Saccharomyces cerevisiae YKL018C-A, Uncharacterized protein YKL018C-A [Q3E7A7]

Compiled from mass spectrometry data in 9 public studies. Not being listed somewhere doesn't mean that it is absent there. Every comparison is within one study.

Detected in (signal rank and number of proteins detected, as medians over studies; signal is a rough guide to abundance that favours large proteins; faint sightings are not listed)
- cultured cells  no. 2600 of 3900 (8 studies, middle half 2000 to 2700)

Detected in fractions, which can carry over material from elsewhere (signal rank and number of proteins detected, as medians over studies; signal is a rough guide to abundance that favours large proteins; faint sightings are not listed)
- cultured cells, ER membranes, Rtn1 immunoisolation  no. 140 of 1600 (1 study)
- cultured cells, ER membranes, Elo3 immunoisolation  no. 330 of 2100 (1 study)
- cultured cells, carbonate-washed membranes  no. 630 of 2900 (1 study)

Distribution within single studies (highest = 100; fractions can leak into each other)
- fractions of cultured cells: ER membranes, Rtn1 immunoisolation 100, carbonate-washed membranes 15, crude membranes 6, whole 2

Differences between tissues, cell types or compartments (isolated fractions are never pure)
- Elo3-isolated ER membranes vs whole cell lysate [Saccharomyces cerevisiae cells expressing Elo3 bait grown in SCD complete medium]: 24× higher (n=3)
- Rtn1-isolated ER membranes vs whole cell lysate [Saccharomyces cerevisiae cells expressing Rtn1 bait grown in SCD complete medium]: 23× higher (n=3)

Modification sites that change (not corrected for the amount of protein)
- S89 phosphorylation (Q3E7A7): nitrogen starvation vs exponential growth, wild type [Saccharomyces cerevisiae wild-type cells grown in synthetic dextrose complete medium]: 1.6× higher (n=6)